== Glutamate dehydrogenase 1, mitochondrial (glud1a) in Danio rerio [Q6NZ29] ==

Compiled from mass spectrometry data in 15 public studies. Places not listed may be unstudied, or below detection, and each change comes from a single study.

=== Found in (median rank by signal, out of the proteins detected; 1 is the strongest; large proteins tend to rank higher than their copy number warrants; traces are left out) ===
- liver	#320 of 5200 (1 study)
- PAC2 cells	#590 of 6400 (1 study)
- atrium	#590 of 5300 (1 study)
- ventricle	#600 of 5000 (1 study)
- sperm	#600 of 4700 (1 study)
- testis	#300 of 1100 (1 study)
- gastrointestinal tract	#460 of 1700 (1 study)
- larval trunk	#1100 of 5700 (1 study)
- larva	#1400 of 6000 (1 study)
- heart atrium	#540 of 830 (1 study)
- heart	#680 of 1200 (1 study)
- eye	#1100 of 2700 (1 study)
- endothelial cells	#1000 of 2000 (1 study)
- embryo	#920 of 1500 (1 study)

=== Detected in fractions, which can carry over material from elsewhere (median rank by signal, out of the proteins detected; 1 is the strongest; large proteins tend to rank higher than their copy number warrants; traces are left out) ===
- skeletal muscle, mitochondria	#290 of 1100 (1 study)

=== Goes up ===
- day 28 (late stationary phase) vs day 4 (early exponential phase) [zebrafish PAC2 embryonic cell line cultured cells]: 1.6-fold (n=3)
- day 18 (early stationary phase) vs day 7 (mid-exponential phase) [zebrafish PAC2 embryonic cell line cultured cells]: 1.5-fold (n=3)

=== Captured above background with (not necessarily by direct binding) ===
- half-decellularized vs native whole ventricles [ventricles of adult zebrafish hearts]: quantified only in half decellularized (n=3)